== Negative-ion LC-MS metabolite profile of hypothalamus from insulin-treated diabetic rats kept at baseline glucose ==

The hypothalamus takes part in sensing blood glucose and in the hormonal response to hypoglycemia. This group of insulin-treated diabetic male Wistar rats received repeated insulin injections with a glucose infusion that kept blood glucose at baseline. They are the comparison for rats exposed to recurrent hypoglycemia. The whole hypothalamus was dissected and frozen.

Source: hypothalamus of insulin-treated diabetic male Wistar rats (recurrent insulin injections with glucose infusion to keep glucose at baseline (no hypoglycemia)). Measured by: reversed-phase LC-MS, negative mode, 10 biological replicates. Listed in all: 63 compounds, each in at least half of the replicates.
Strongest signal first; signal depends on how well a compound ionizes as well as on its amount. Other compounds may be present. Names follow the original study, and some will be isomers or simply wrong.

N-Acetylaspartic acid
Glyceraldehyde or Lactic acid
Aspartic acid
Malic acid
Hypoxanthine
Inosine
Citric acid
Pyroglutamic acid
Xanthine
Taurine
Creatine
N-Acetylneuraminic acid
Hexose phosphate
Dihydroxyacetone phosphate
Glutamine
Uracil
Sarcosine or beta-Alanine
Fumaric acid
Ribose 5-phosphate or Ribulose 5-phosphate
Uridine
Glutathione
Threonine or Homoserine
Gluconic acid or Gulonolactone
Phosphocholine
Glyceric acid
Creatinine
Tyrosine
Methionine
3-Hydroxy-3-methylglutaric acid
Glucaric acid
N-Acetylalanine
N-Acetylglutamic acid
Tryptophan
Pentose
Uric acid
Glucosamine 6-phosphate
Cysteine
Guanosine
Erythrose 4-phosphate
Nicotinamide
GMP
AMP
2-Hydroxyisobutyric acid
Cytidine
CMP
2-Aminoadipic acid
Anserine
2-Oxoglutaric acid
N-Acetylhexosamine
2-Phosphoglyceric acid
ADP
Cysteinesulfinic acid
Docosahexaenoic acid
Leucine
Arachidonic acid
N-Acetylmannosamine
Proline
Glycerol 2-phosphate or Glycerol 3-phosphate
Valine
Phosphoenolpyruvic acid
Glycolic acid
IMP
Adenine

N-acetylaspartate and the signal assigned to lactate (which cannot be told apart from glyceraldehyde) are the strongest. They are followed by aspartate, malate, citrate and the purine catabolites hypoxanthine, inosine and xanthine. Because the tissue was removed before freezing, post-mortem glycolysis and nucleotide breakdown probably raise lactate and purine breakdown products above their levels in living tissue.